# Protein abundance in whole kidneys of newborn wild-type mice (1 to 282 of 6787)

Whole kidneys were taken from newborn wild-type mice and their proteins measured by label-free data-independent mass spectrometry. At birth the mouse kidney is still forming nephrons, so it contains many dividing and immature cells alongside the first functional tubules and glomeruli. These samples served as wild-type reference tissue.

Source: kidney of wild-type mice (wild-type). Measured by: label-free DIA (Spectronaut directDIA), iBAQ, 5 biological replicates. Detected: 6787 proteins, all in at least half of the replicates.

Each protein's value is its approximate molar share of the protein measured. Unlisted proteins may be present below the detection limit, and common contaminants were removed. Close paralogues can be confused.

Hbb-bs (Beta-globin): 36000 ppm; H1-3 (Histone H1.3): 20000 ppm; Actb (Actin, cytoplasmic 1): 16000 ppm; Rpl36 (Large ribosomal subunit protein eL36): 13000 ppm; H1-1 (Histone H1.1): 12000 ppm; Myl12b (Myosin regulatory light chain 12B): 12000 ppm; H3c14 (H3 clustered histone 14): 11000 ppm; Sub1 (Activated RNA polymerase II transcriptional coactivator p15): 11000 ppm; H4c1 (Histone H4): 10000 ppm; H1-5 (Histone H1.5): 10000 ppm; Actg2 (Actin, gamma-enteric smooth muscle): 8800 ppm; Hsp90ab1 (Heat shock protein HSP 90-beta): 8800 ppm; Rps15a (Small ribosomal subunit protein uS8): 8100 ppm.
Ppia (Peptidyl-prolyl cis-trans isomerase A): 7800 ppm; Rpl17 (Large ribosomal subunit protein uL22): 7800 ppm; Snrpd1 (Small nuclear ribonucleoprotein Sm D1): 7600 ppm; Tuba1b (Tubulin alpha-1B chain): 7400 ppm; Prdx1 (Peroxiredoxin-1): 7000 ppm; Vim (Vimentin): 7000 ppm; Gapdh (Glyceraldehyde-3-phosphate dehydrogenase): 6600 ppm; Eef1a1 (Elongation factor 1-alpha 1): 6600 ppm; Hba (Hemoglobin subunit alpha): 6400 ppm; Nme1 (Nucleoside diphosphate kinase A): 5700 ppm; Atp5f1b (ATP synthase F(1) complex catalytic subunit beta, mitochondrial): 5700 ppm; Ywhaz (14-3-3 protein zeta/delta): 5600 ppm; Hmgb2 (High mobility group protein B2): 5500 ppm.
Eno1 (Alpha-enolase): 5500 ppm; Rpl27 (Large ribosomal subunit protein eL27): 5400 ppm; Rpl34 (Large ribosomal subunit protein eL34): 5000 ppm; Ywhae (14-3-3 protein epsilon): 4600 ppm; Hsp90b1 (Endoplasmin): 4400 ppm; Aldob (Fructose-bisphosphate aldolase B): 4300 ppm; Rpsa (Small ribosomal subunit protein uS2): 4200 ppm; Hnrnpa2b1 (Heterogeneous nuclear ribonucleoproteins A2/B1): 4200 ppm; Sod1 (Superoxide dismutase [Cu-Zn]): 4000 ppm; Cbr1 (Carbonyl reductase [NADPH] 1): 3900 ppm; Hspa8 (Heat shock cognate 71 kDa protein): 3800 ppm; Rps3 (Small ribosomal subunit protein uS3): 3800 ppm; Hnrnpa1 (Heterogeneous nuclear ribonucleoprotein A1): 3600 ppm.
Pkm (Pyruvate kinase PKM): 3600 ppm; Rpl6 (Large ribosomal subunit protein eL6): 3600 ppm; Ass1 (Argininosuccinate synthase): 3600 ppm; Rplp2 (Large ribosomal subunit protein P2): 3500 ppm; Rps13 (Small ribosomal subunit protein uS15): 3400 ppm; Rps20 (Small ribosomal subunit protein uS10): 3300 ppm; Tubb4b (Tubulin beta-4B chain): 3200 ppm; Atp5f1a (ATP synthase F(1) complex subunit alpha, mitochondrial): 3000 ppm; Mif (Macrophage migration inhibitory factor): 3000 ppm; Hnrnpf (Heterogeneous nuclear ribonucleoprotein F): 2900 ppm; Arhgdia (Rho GDP-dissociation inhibitor 1): 2900 ppm; Rps16 (Small ribosomal subunit protein uS9): 2800 ppm; Atp5pd (ATP synthase peripheral stalk subunit d, mitochondrial): 2800 ppm.
Gsta1 (Glutathione S-transferase A1): 2800 ppm; Pdia3 (Protein disulfide-isomerase A3): 2800 ppm; Tf (Serotransferrin): 2700 ppm; Rps17 (Small ribosomal subunit protein eS17): 2700 ppm; Rps28 (Small ribosomal subunit protein eS28): 2700 ppm; Lyz2 (Lysozyme C-2): 2700 ppm; Rpl27a (Large ribosomal subunit protein uL15): 2700 ppm; Eef2 (Elongation factor 2): 2600 ppm; Slc25a5 (ADP/ATP translocase 2): 2600 ppm; Fabp3 (Fatty acid-binding protein, heart): 2500 ppm; Rpl13 (Large ribosomal subunit protein eL13): 2500 ppm; Ldha (L-lactate dehydrogenase A chain): 2500 ppm; Ndufb4 (NADH dehydrogenase [ubiquinone] 1 beta subcomplex subunit 4): 2500 ppm.
Rps9 (Small ribosomal subunit protein uS4): 2500 ppm; H1-4 (Histone H1.4): 2400 ppm; Rpl38 (Large ribosomal subunit protein eL38): 2400 ppm; Rida (2-iminobutanoate/2-iminopropanoate deaminase): 2400 ppm; Calr (Calreticulin): 2300 ppm; Rpl7a (Large ribosomal subunit protein eL8): 2300 ppm; Gsta4 (Glutathione S-transferase A4): 2300 ppm; Etfb (Electron transfer flavoprotein subunit beta): 2200 ppm; Ncl (Nucleolin): 2200 ppm; Mdh1 (Malate dehydrogenase, cytoplasmic): 2200 ppm; Hsp90aa1 (Heat shock protein HSP 90-alpha): 2200 ppm; Rpl18 (Large ribosomal subunit protein eL18): 2100 ppm; Txn (Thioredoxin): 2000 ppm.
Cfl1 (Cofilin-1): 2000 ppm; Apoa1 (Apolipoprotein A-I): 1900 ppm; Rps2 (Small ribosomal subunit protein uS5): 1900 ppm; Hnrnpa3 (Heterogeneous nuclear ribonucleoprotein A3): 1900 ppm; Rpl22 (Large ribosomal subunit protein eL22): 1900 ppm; Ran (GTP-binding nuclear protein Ran): 1900 ppm; Rps21 (Small ribosomal subunit protein eS21): 1800 ppm; Tpm1 (Tropomyosin 1, alpha): 1800 ppm; Pgam1 (Phosphoglycerate mutase 1): 1800 ppm; Atp5me (ATP synthase F(0) complex subunit e, mitochondrial): 1800 ppm; Hnrnpk (Heterogeneous nuclear ribonucleoprotein K): 1800 ppm; Cox5a (Cytochrome c oxidase subunit 5A, mitochondrial): 1800 ppm; Serpinh1 (Serpin H1): 1800 ppm.
Prdx2 (Peroxiredoxin-2): 1800 ppm; Aco2 (Aconitate hydratase, mitochondrial): 1800 ppm; Set (Protein SET): 1700 ppm; Got2 (Aspartate aminotransferase, mitochondrial): 1700 ppm; Rpl22l1 (Ribosomal protein eL22-like 1): 1700 ppm; Psma7 (Proteasome subunit alpha type-7): 1700 ppm; Fbp1 (Fructose-1,6-bisphosphatase 1): 1700 ppm; Mdh2 (Malate dehydrogenase, mitochondrial): 1700 ppm; Ldhb (L-lactate dehydrogenase B chain): 1700 ppm; Pfn1 (Profilin-1): 1700 ppm; Atp5f1d (ATP synthase F(1) complex subunit delta, mitochondrial): 1700 ppm; Srsf6 (Serine/arginine-rich splicing factor 6): 1700 ppm; Ahcy (Adenosylhomocysteinase): 1700 ppm.
Atp1a1 (Sodium/potassium-transporting ATPase subunit alpha-1): 1700 ppm; Anpep (Aminopeptidase N): 1600 ppm; Arf1 (ADP-ribosylation factor 1): 1600 ppm; S100g (Protein S100-G): 1600 ppm; Tubb5 (Tubulin beta-5 chain): 1600 ppm; Anxa2 (Annexin A2): 1600 ppm; Ppib (Peptidyl-prolyl cis-trans isomerase B): 1600 ppm; Sult1d1 (Sulfotransferase 1 family member D1): 1600 ppm; Rsrc2 (Arginine/serine-rich coiled-coil 2): 1600 ppm; Gdi2 (Rab GDP dissociation inhibitor beta): 1600 ppm; Vdac1 (Voltage-dependent anion channel 1): 1600 ppm; Hnrnpl (Heterogeneous nuclear ribonucleoprotein L): 1500 ppm; Ptbp1 (Polypyrimidine tract-binding protein 1): 1500 ppm.
Rack1 (Small ribosomal subunit protein RACK1): 1500 ppm; Hspd1 (60 kDa heat shock protein, mitochondrial): 1500 ppm; Rpl7 (Large ribosomal subunit protein uL30): 1500 ppm; Hspa5 (Endoplasmic reticulum chaperone BiP): 1500 ppm; Rps15 (Small ribosomal subunit protein uS19): 1400 ppm; Myl6 (Myosin light polypeptide 6): 1400 ppm; Pgk1 (Phosphoglycerate kinase 1): 1400 ppm; Cdc42 (Cell division control protein 42 homolog): 1400 ppm; Rpl12 (Large ribosomal subunit protein uL11): 1400 ppm; Vcp (Transitional endoplasmic reticulum ATPase): 1400 ppm; Rbm8a (RNA-binding protein 8A): 1400 ppm; Rap1b (Ras-related protein Rap-1b): 1400 ppm; Eef1g (Elongation factor 1-gamma): 1400 ppm.
Rpl5 (Large ribosomal subunit protein uL18): 1400 ppm; Rps6 (Small ribosomal subunit protein eS6): 1400 ppm; Hsd17b10 (17beta-hydroxysteroid dehydrogenase type 10/short chain L-3-hydroxyacyl-CoA dehydrogenase): 1300 ppm; Rps14 (Small ribosomal subunit protein uS11): 1300 ppm; Atp5po (ATP synthase peripheral stalk subunit OSCP, mitochondrial): 1300 ppm; Anxa5 (Annexin A5): 1300 ppm; Rpl4 (Large ribosomal subunit protein uL4): 1300 ppm; Pfn2 (Profilin-2): 1300 ppm; Hmga2 (High mobility group protein HMGI-C): 1300 ppm; Taldo1 (Transaldolase): 1300 ppm; Eef1d (Eukaryotic translation elongation factor 1 delta (guanine nucleotide exchange protein)): 1300 ppm; Cbx3 (Cbx3 protein): 1300 ppm; Rps7 (Small ribosomal subunit protein eS7): 1200 ppm.
Rab11b (Ras-related protein Rab-11B): 1200 ppm; Sdha (Succinate dehydrogenase [ubiquinone] flavoprotein subunit, mitochondrial): 1200 ppm; Rpl11 (Large ribosomal subunit protein uL5): 1200 ppm; Cap1 (Adenylyl cyclase-associated protein 1): 1200 ppm; Oxct1 (Succinyl-CoA:3-ketoacid coenzyme A transferase 1, mitochondrial): 1200 ppm; Cct2 (T-complex protein 1 subunit beta): 1200 ppm; Rps3a (Small ribosomal subunit protein eS1): 1200 ppm; Atp5mg (ATP synthase F(0) complex subunit g, mitochondrial): 1200 ppm; Npm1 (Nucleophosmin): 1200 ppm; Hspe1 (10 kDa heat shock protein, mitochondrial): 1200 ppm; Cotl1 (Coactosin-like protein): 1200 ppm; Atp5pf (ATP synthase peripheral stalk subunit F6, mitochondrial): 1200 ppm; Hba-a1 (Alpha globin 1): 1200 ppm.
Tpt1 (Translationally-controlled tumor protein): 1100 ppm; Slc25a4 (ADP/ATP translocase 1): 1100 ppm; Fkbp1a (Peptidyl-prolyl cis-trans isomerase FKBP1A): 1100 ppm; Atp5c1 (ATP synthase subunit gamma): 1100 ppm; Tkt (Transketolase): 1100 ppm; Fbl (rRNA 2'-O-methyltransferase fibrillarin): 1100 ppm; Pabpc1 (Polyadenylate-binding protein 1): 1100 ppm; Ndufb2 (NADH dehydrogenase [ubiquinone] 1 beta subcomplex subunit 2, mitochondrial): 1100 ppm; Pcbd1 (Pterin-4-alpha-carbinolamine dehydratase): 1100 ppm; Hspa4 (Heat shock 70 kDa protein 4): 1100 ppm; Idh1 (Isocitrate dehydrogenase [NADP] cytoplasmic): 1100 ppm; Esd (S-formylglutathione hydrolase): 1000 ppm; Atp1b1 (Sodium/potassium-transporting ATPase subunit beta-1): 1000 ppm.
Btf3 (Transcription factor BTF3): 1000 ppm; Prdx5 (Peroxiredoxin-5, mitochondrial): 1000 ppm; Phgdh (D-3-phosphoglycerate dehydrogenase): 1000 ppm; G3bp1 (Ras GTPase-activating protein-binding protein 1): 1000 ppm; Gpi (Glucose-6-phosphate isomerase): 1000 ppm; Cox4i1 (Cytochrome c oxidase subunit 4 isoform 1, mitochondrial): 1000 ppm; Lmnb1 (Lamin-B1): 1000 ppm; Rpl10a (Large ribosomal subunit protein uL1): 1000 ppm; Hnrnpu (Heterogeneous nuclear ribonucleoprotein U): 1000 ppm; Pgd (6-phosphogluconate dehydrogenase, decarboxylating): 1000 ppm; Srsf3 (Serine/arginine-rich splicing factor 3): 1000 ppm; Ptms (Parathymosin): 990 ppm; Stip1 (Stress-induced-phosphoprotein 1): 990 ppm.
Rpl14 (Large ribosomal subunit protein eL14): 990 ppm; Sdhb (Succinate dehydrogenase [ubiquinone] iron-sulfur subunit, mitochondrial): 980 ppm; Syncrip (Heterogeneous nuclear ribonucleoprotein Q): 980 ppm; Hmgb3 (High mobility group protein B3): 970 ppm; Glud1 (Glutamate dehydrogenase 1, mitochondrial): 950 ppm; Skp1 (S-phase kinase-associated protein 1): 950 ppm; Srsf2 (Serine/arginine-rich splicing factor 2): 940 ppm; P4hb (Protein disulfide-isomerase): 930 ppm; Phb2 (Prohibitin-2): 920 ppm; Vdac2 (Voltage-dependent anion channel 2): 920 ppm; Rpl23a (Large ribosomal subunit protein uL23): 910 ppm; Psma1 (Proteasome subunit alpha type-1): 910 ppm; Pdzk1 (Na(+)/H(+) exchange regulatory cofactor NHE-RF3): 900 ppm.
Rcn1 (Reticulocalbin-1): 900 ppm; Rps8 (Small ribosomal subunit protein eS8): 900 ppm; Ftl1 (Ferritin): 890 ppm; Eif2s1 (Eukaryotic translation initiation factor 2 subunit 1): 890 ppm; Cyb5b (Cytochrome b5 type B): 890 ppm; Tpm3-rs7 (Tropomyosin 3, related sequence 7): 890 ppm; Apoa4 (Apolipoprotein A-IV): 870 ppm; Atp5pb (ATP synthase peripheral stalk subunit b, mitochondrial): 870 ppm; Hadhb (Trifunctional enzyme subunit beta, mitochondrial): 870 ppm; Pebp1 (Phosphatidylethanolamine-binding protein 1): 860 ppm; Cs (Citrate synthase, mitochondrial): 860 ppm; Trim28 (Transcription intermediary factor 1-beta): 850 ppm; Pafah1b2 (Platelet-activating factor acetylhydrolase IB subunit alpha2): 850 ppm.
Krt18 (Keratin, type I cytoskeletal 18): 850 ppm; Rab17 (Ras-related protein Rab-17): 850 ppm; Calb1 (Calbindin): 850 ppm; Uqcrfs1 (Cytochrome b-c1 complex subunit Rieske, mitochondrial): 850 ppm; Ywhaq (14-3-3 protein theta): 850 ppm; Pcbp2 (Poly(rC)-binding protein 2): 840 ppm; Ca2 (Carbonic anhydrase 2): 840 ppm; Cstdc4 (Cystatin domain containing 4): 840 ppm; Fkbp4 (Peptidyl-prolyl cis-trans isomerase FKBP4): 830 ppm; Eif4a3 (Eukaryotic initiation factor 4A-III): 830 ppm; Glo1 (Lactoylglutathione lyase): 830 ppm; Cct7 (T-complex protein 1 subunit eta): 820 ppm; Hint1 (Adenosine 5'-monophosphoramidase HINT1): 820 ppm.
Slc25a3 (Solute carrier family 25 member 3): 820 ppm; Hadha (Trifunctional enzyme subunit alpha, mitochondrial): 810 ppm; Rdx (Radixin): 810 ppm; Ddah1 (N(G),N(G)-dimethylarginine dimethylaminohydrolase 1): 800 ppm; Gstm2 (Glutathione S-transferase Mu 2): 790 ppm; Rbp1 (Retinol-binding protein 1): 790 ppm; Myh9 (Myosin-9): 780 ppm; Lsm5 (U6 snRNA-associated Sm-like protein LSm5): 780 ppm; Rab7a (Ras-related protein Rab-7a): 780 ppm; Serpina1b (Alpha-1-antitrypsin 1-2): 770 ppm; Pcbp1 (Poly(rC)-binding protein 1): 770 ppm; Rpl24 (Large ribosomal subunit protein eL24): 770 ppm; Dstn (Destrin): 760 ppm.
Cst3 (Cystatin-C): 760 ppm; Rpl3 (Large ribosomal subunit protein uL3): 760 ppm; Gstm5 (Glutathione S-transferase Mu 5): 760 ppm; Rps11 (Small ribosomal subunit protein uS17): 760 ppm; Btf3l4 (Transcription factor BTF3 homolog 4): 760 ppm; Krt8 (Keratin, type II cytoskeletal 8): 760 ppm; Hadh (Hydroxyacyl-coenzyme A dehydrogenase, mitochondrial): 750 ppm; Idh2 (Isocitrate dehydrogenase [NADP], mitochondrial): 750 ppm; Snrpd3 (Small nuclear ribonucleoprotein Sm D3): 740 ppm; Rab5c (Ras-related protein Rab-5C): 740 ppm; Tpm4 (Tropomyosin alpha-4 chain): 730 ppm; Ddx39b (Spliceosome RNA helicase Ddx39b): 730 ppm; Fh (Fumarate hydratase, mitochondrial): 730 ppm.
Ube2i (SUMO-conjugating enzyme UBC9): 730 ppm; Hspa9 (Stress-70 protein, mitochondrial): 730 ppm; S100a10 (Protein S100-A10): 730 ppm; Uqcrc2 (Cytochrome b-c1 complex subunit 2, mitochondrial): 730 ppm; Trir (Telomerase RNA component interacting RNase): 730 ppm; Gatm (Glycine amidinotransferase, mitochondrial): 720 ppm; Rhoa (Transforming protein RhoA): 720 ppm; Otub1 (Ubiquitin thioesterase OTUB1): 720 ppm; Rpl13a (Large ribosomal subunit protein uL13): 720 ppm; Pdia6 (Protein disulfide-isomerase A6): 710 ppm; Acadm (Medium-chain specific acyl-CoA dehydrogenase, mitochondrial): 710 ppm; Psmb1 (Proteasome subunit beta type-1): 700 ppm; Eif4b (Eukaryotic translation initiation factor 4B): 700 ppm.
Col1a1 (Collagen alpha-1(I) chain): 700 ppm; Ube2n (Ubiquitin-conjugating enzyme E2 N): 690 ppm; Vcl (Vinculin): 690 ppm; Rbbp7 (Histone-binding protein RBBP7): 680 ppm; Mcfd2 (Multiple coagulation factor deficiency protein 2 homolog): 680 ppm; Cct8 (T-complex protein 1 subunit theta): 680 ppm; Macroh2a1 (Core histone macro-H2A.1): 680 ppm; Uqcr10 (Cytochrome b-c1 complex subunit 9): 670 ppm; Uqcrc1 (Cytochrome b-c1 complex subunit 1, mitochondrial): 670 ppm; Fkbp3 (Peptidyl-prolyl cis-trans isomerase FKBP3): 660 ppm; Phb1 (Prohibitin 1): 660 ppm; Pdhb (Pyruvate dehydrogenase E1 component subunit beta, mitochondrial): 650 ppm; Fscn1 (Fascin): 650 ppm.
Nherf1 (Na(+)/H(+) exchange regulatory cofactor NHE-RF1): 640 ppm; Atp6v1g1 (V-type proton ATPase subunit G 1): 640 ppm; Rps24 (Small ribosomal subunit protein eS24): 640 ppm; Uqcrq (Cytochrome b-c1 complex subunit 8): 640 ppm; Canx (Calnexin): 640 ppm; Fabp5 (Fatty acid-binding protein 5): 630 ppm; Fn1 (Fibronectin): 630 ppm; Cycs (Cytochrome c, somatic): 630 ppm; Acaa2 (3-ketoacyl-CoA thiolase, mitochondrial): 630 ppm.

Histones, ribosomal proteins and HMGB2 rank high, as expected in a growing organ with many dividing cells, while kidney enzymes such as aldolase B and argininosuccinate synthase also appear near the top. Hemoglobin chains come from blood held in the tissue.